ENTPD2 Ectonucleoside triphosphate diphosphohydrolase 2 in Homo sapiens [Q9Y5L3]

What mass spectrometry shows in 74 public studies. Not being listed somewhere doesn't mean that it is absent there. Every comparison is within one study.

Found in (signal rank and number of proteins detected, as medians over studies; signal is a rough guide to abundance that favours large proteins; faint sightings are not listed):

- temporal artery	#590 of 4200 (1 study)
- trigeminal ganglion	#580 of 2300 (1 study)
- olfactory bulb	#800 of 3000 (2 studies, 610 to 1000)
- placenta barrier model	#1500 of 7000 (1 study)
- brainstem	#1100 of 4000 (1 study)
- medulla oblongata	#1000 of 2900 (1 study)
- skin tumor	#1600 of 6500 (1 study)
- jejunal enteroids	#1900 of 6700 (1 study)
- hippocampus	#1600 of 4700 (2 studies)
- intestinal epithelial cell monolayers	#1900 of 5500 (1 study)
- KYSE-270 cells	#2400 of 8300 (1 study)
- occipital artery	#1900 of 4200 (1 study)
- dentate gyrus	#2100 of 4900 (1 study)
- CA1 region of hippocampus	#2200 of 5300 (1 study)
- LS180 cells	#3300 of 11000 (1 study)
- entorhinal cortex	#2200 of 4800 (1 study)
- RKO cells	#2800 of 6500 (6 studies, 1100 to 4600)
- SW48 cells	#2000 of 3400 (1 study)
- cerebral cortex	#2600 of 5500 (3 studies, 1700 to 3300)
- substantia nigra	#2600 of 5200 (1 study)
- white matter	#2600 of 5200 (2 studies, 1100 to 4100)
- enteroids	#2900 of 6300 (1 study)
- perirhinal cortex	#2600 of 4900 (1 study)
- temporal cortex	#2800 of 4800 (2 studies, 2500 to 3200)
- HepG2 cells	#3600 of 7500 (4 studies, 1800 to 4300)
- testis	#3100 of 5700 (1 study)
- brain	#2800 of 4700 (3 studies, 1700 to 3600)
- stem cell-derived cardiomyocyte aggregates	#2600 of 4000 (1 study)
- LNCaP AI cells	#3600 of 6700 (1 study)
- NCI-H660 cells	#4500 of 9500 (1 study)
- kidney	#3700 of 6400 (1 study)
- Caco-2 cells	#3400 of 5200 (1 study)
- kidney tubules	#3400 of 5000 (1 study)
- prefrontal cortex	#4700 of 8500 (1 study)
- TT cells	#4600 of 8100 (1 study)
- intestinal organoid monolayers (Homo sapiens with microbial community)	#4100 of 6300 (1 study)
- midbrain organoids	#4200 of 6300 (1 study)
- colon organoids	#4500 of 6800 (1 study)
- SW1463 cells	#5200 of 8600 (1 study)
- kidney tubulointerstitium	#4600 of 6800 (1 study)
- Ishikawa cells	#4600 of 6800 (1 study)
- patient-derived tumoroids	#4600 of 6600 (1 study)
- BT-549 cells	#4800 of 7000 (1 study)
- Huh7 cells	#5100 of 7400 (1 study)
- 1321N1 cells	#6500 of 11000 (1 study)
- prostate cancer cells	#6600 of 9600 (1 study)

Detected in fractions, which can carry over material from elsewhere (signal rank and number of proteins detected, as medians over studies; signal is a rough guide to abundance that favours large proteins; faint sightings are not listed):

- P493-6 cells, membranes	#130 of 2700 (1 study)
- cerebrospinal fluid, extracellular vesicles	#110 of 470 (1 study)
- seminal plasma, extracellular vesicles	#190 of 720 (1 study)
- spinal cord, synaptoneurosomes	#790 of 5500 (1 study)

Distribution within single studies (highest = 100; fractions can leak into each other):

- biliary tract cancer cell lines 100, large intestine cancer cell lines 67, thyroid cancer cells 36
- HCC1569 cells 100, HCC1187 cells 74, HCC70 cells 71, LCC2 cells 65, down to HCC1954 cells 43
- SUM185PE cells 100, MDA-MB-453 cells 40, HCC2157 cells 39, MDA-MB-468 cells 24, down to MDA-MB-231 cells 20
- KYSE-270 cells 100, TT cells 25, COR-L24 cells 6, SU.86.86 cells 2
- RKO cells 100, LNCaP cells 3, MCF7 cells 3, U2OS cells 2

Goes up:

- 3D culture vs 2D culture, in human C3A hepatocellular carcinoma cells: 1.8× (n=3)
- semantic dementia vs non-demented controls, in laser-capture microdissected dentate gyrus of human hippocampus: 2.1× (n=15)
- Alzheimer's disease (Braak 4-6) vs non-demented controls (Braak 0-3), in frontal cortex tissue homogenates from human donors: 1.6× (n=30)
- cerebral amyloid angiopathy vs non-demented controls (Braak 0-3), in frontal cortex tissue homogenates from human donors: 1.6× (n=5)
- 5 µM FRB44 vs untreated, in patient-derived GNS166 glioma stem cells cultured as adherent neural stem cell cultures: 2.8× (n=4)
- 5 µM FRB56 vs untreated, in patient-derived GNS166 glioma stem cells cultured as adherent neural stem cell cultures: 2.6× (n=4)
- PHD2 and GSTP1 double knockout vs control, in human HT29 colorectal cancer cells: 1.7× (n=3)
- 10 nM R1881 vs ethanol vehicle, in human LNCaP cells grown in charcoal-stripped serum medium: 1.6× (n=3)
- large cell neuroendocrine carcinoma vs adenocarcinoma, in early-stage non-small cell lung cancer tumours: 2.3× (n=10)
- transformed M1B26 cells vs MCF10A cells, in FACS-sorted green-labelled human M1B26 cells (transformed MCF10A derivative) vs FACS-sorted red-labelled human MCF10A breast epithelial cells: 1.7× (n=5)
- day 8 vs day 0 of neuronal induction, 2D culture, in human ReNcell neural stem cells differentiated into neurons: 1.8× (n=2)
- semantic dementia vs non-demented controls, in laser-microdissected grey matter of temporal cortex from human post-mortem brain: 5× (n=22)
- early-onset Alzheimer's disease vs age-matched cognitively unimpaired younger controls, in post-mortem middle temporal lobe grey matter from human donors: 1.9× (n=11)
- late-onset Alzheimer's disease vs age-matched cognitively unimpaired older controls, in post-mortem middle temporal lobe grey matter from human donors: 2× (n=31)

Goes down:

- 22Rv1 prostate cancer cells vs benign RWPE-1 cells, both in MEM, in human 22Rv1 prostate cancer cells vs human RWPE-1 benign prostate epithelial cells: quantified only in RWPE-1 MEM (n=3)
- adrenocortical tumour vs normal adrenal tissue, in adrenal gland tissue from children: 2.7× (n=32)
- basal-out suspension culture vs Matrigel culture, both in differentiation medium for 6 days, in human jejunal enteroids derived from adult stem cells: 1.9× (n=4)
- LNCaP prostate cancer cells vs benign RWPE-1 cells, both in MEM, in human LNCaP prostate cancer cells vs human RWPE-1 benign prostate epithelial cells: quantified only in RWPE-1 MEM (n=3)
- CL1-5 cell line vs CL1-0 cell line, in membrane proteins from human lung adenocarcinoma cell lines: quantified only in CL1-0 (n=3)
- long-term estrogen-deprived (LTED) vs parental, both serum-starved and unstimulated, in human MCF7 breast cancer cells: 3.5× (n=3)
- tamoxifen-resistant (TAMR) vs parental, both serum-starved and unstimulated, in human MCF7 breast cancer cells: 2.4× (n=3)
- long-term estrogen-deprived (LTED) cells in their own estrogen-free medium vs parental cells in normal medium, in human MCF7 breast cancer cells: 1.5× (n=3)
- tamoxifen-resistant (TAMR) cells with 4-hydroxytamoxifen vs parental cells in normal medium, in human MCF7 breast cancer cells: 1.7× (n=3)
- 5 uM brequinar (7 days) vs DMSO, in human PaTu-8902 pancreatic cancer cells: 1.6× (n=3)
- PC3 prostate cancer cells vs benign RWPE-1 cells, both in MEM, in human PC3 prostate cancer cells vs human RWPE-1 benign prostate epithelial cells: quantified only in RWPE-1 MEM (n=3)

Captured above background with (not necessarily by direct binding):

- basolateral biotinylated pull-down vs non-biotinylated background, in NeutrAvidin pull-downs from polarized human T84 cell monolayers on transwell inserts: 9.9× (n=4)

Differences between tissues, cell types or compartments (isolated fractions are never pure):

- non-vesicular fraction vs small EVs, in conditioned medium of human DiFi colorectal cancer cells grown in a 3D hollow-fiber bioreactor: quantified only in Small EVs (n=4)